== Gnai3 – Guanine nucleotide-binding protein G(i) subunit alpha-3 in Rattus norvegicus ==

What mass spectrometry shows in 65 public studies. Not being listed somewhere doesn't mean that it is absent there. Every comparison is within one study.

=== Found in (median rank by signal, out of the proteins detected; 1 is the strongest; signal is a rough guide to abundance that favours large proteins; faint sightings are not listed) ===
bone marrow mesenchymal stromal cells	no. 490 of 7300 (1 study)
urine	no. 350 of 1900 (1 study)
lung	no. 700 of 5100 (3 studies, 98 to 1000)
trigeminal ganglion	no. 720 of 4800 (1 study)
thymus	no. 750 of 3800 (1 study)
cerebellum molecular layer	no. 870 of 5100 (1 study)
glomerulus	no. 1000 of 6200 (1 study)
cerebellar white matter	no. 940 of 4900 (1 study)
kidney	no. 1100 of 5100 (5 studies, 760 to 1700)
NR8383 cells	no. 950 of 3700 (2 studies, 880 to 1000)
kidney tubules	no. 1200 of 5900 (1 study)
cultured neuronal cells	no. 1400 of 6300 (1 study)
C6 cells	no. 670 of 1300 (1 study)
primary hepatocytes	no. 850 of 2200 (1 study)
Sertoli cells	no. 1400 of 4400 (1 study)
INS-1E cells	no. 2200 of 10000 (1 study)
cochlea	no. 1000 of 2000 (1 study)
medial amygdala	no. 1600 of 4500 (1 study)
hippocampus	no. 1800 of 5600 (5 studies, 1400 to 3400)
atrial cardiomyocytes	no. 1600 of 4400 (1 study)
cardiomyocyte-neuron co-culture	no. 1300 of 2500 (1 study)
spleen	no. 1300 of 2600 (1 study)
spinal cord	no. 1900 of 5500 (4 studies, 640 to 3900)
INS-1 832/13 cells	no. 1500 of 3200 (1 study)
testis	no. 1400 of 2900 (3 studies, 1300 to 1600)
R28 cells	no. 1800 of 4200 (1 study)
brain	no. 1600 of 3300 (6 studies, 1100 to 2300)
colon	no. 1200 of 1800 (1 study)
skeletal muscle	no. 1600 of 3400 (1 study)
heart primordium	no. 2500 of 7200 (1 study)
liver	no. 1700 of 3100 (8 studies, middle half 1200 to 2300)
primitive heart tube	no. 2600 of 7100 (1 study)
cortical neurons	no. 1800 of 3300 (2 studies, 1000 to 2600)
INS-1 cells	no. 2200 of 5000 (1 study)
cardiac fibroblasts	no. 1800 of 2800 (1 study)
cardiomyocytes	no. 2600 of 5500 (1 study)
oligodendrocyte precursor cells	no. 2100 of 3400 (1 study)
astrocytes	no. 2300 of 3700 (1 study)
cerebral cortex	no. 2400 of 3900 (1 study)
heart	no. 2600 of 4600 (3 studies, 2500 to 2800)
lateral septum	no. 2400 of 3800 (1 study)
neocortex	no. 2300 of 3300 (1 study)
heart left ventricle	no. 2500 of 3900 (1 study)
frontal cortex	no. 3200 of 5800 (2 studies, 2400 to 3900)
left atrium	no. 3400 of 5600 (1 study)
right atrium	no. 3600 of 5700 (1 study)
neurointermediate lobe of pituitary	no. 4200 of 7000 (1 study)

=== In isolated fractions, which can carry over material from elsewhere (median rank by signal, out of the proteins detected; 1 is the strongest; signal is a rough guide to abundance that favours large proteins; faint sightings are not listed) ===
INS-1E cells, nucleus	no. 1100 of 9300 (1 study)
INS-1E cells, membranes	no. 1200 of 9300 (1 study)
liver, microsomes	no. 1100 of 5400 (1 study)

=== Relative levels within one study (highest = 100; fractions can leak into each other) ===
kidney 100, lung 93, brain 57, spleen 51, down to liver 36
kidney 100, lung 82, testis 35, skeletal muscle 25
fractions of INS-1E cells: nucleus 100, membranes 66, whole 30, cytoplasm 5

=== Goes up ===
angiotumoroid (tumor cells plus microvascular fragments) vs tumor cell spheroid — angiotumoroids of primary rat breast tumor cells co-cultured with adipose-derived microvascular fragments in low-attachment culture vs spheroids of primary rat breast tumor cells grown in low-attachment culture — 1.7x (n=4)
1 day of differentiation vs undifferentiated myoblasts — membrane-enriched fraction of rat L6 myoblast cell line differentiated into myotubes — 1.3x (n=3)
3 days of differentiation vs undifferentiated myoblasts — membrane-enriched fraction of rat L6 myoblast cell line differentiated into myotubes — 1.5x (n=3)
7-day myotubes vs undifferentiated myoblasts — membrane-enriched fraction of rat L6 myoblast cell line differentiated into myotubes — 1.5x (n=3)
Tbx18 transduction vs GFP transduction — neonatal rat ventricular myocytes in culture — 1.5x (n=5)

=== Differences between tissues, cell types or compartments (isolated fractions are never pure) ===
cardiac fibroblasts vs cardiomyocytes — Rattus norvegicus — 3.4x higher (n=3)
cytoplasm vs total lysate — Rattus norvegicus INS-1E cells — 8.5x lower (n=3)
membrane fraction vs total lysate — Rattus norvegicus INS-1E cells — 1.7x higher (n=3)
nucleus vs total lysate — Rattus norvegicus INS-1E cells — 3.2x higher (n=3)
left atrium vs left ventricle — heart tissue of rats — 3x higher (n=3)
leg muscle vs kidney — Rattus norvegicus — 3.4x lower (n=4)
testis vs kidney — Rattus norvegicus — 2.7x lower (n=4)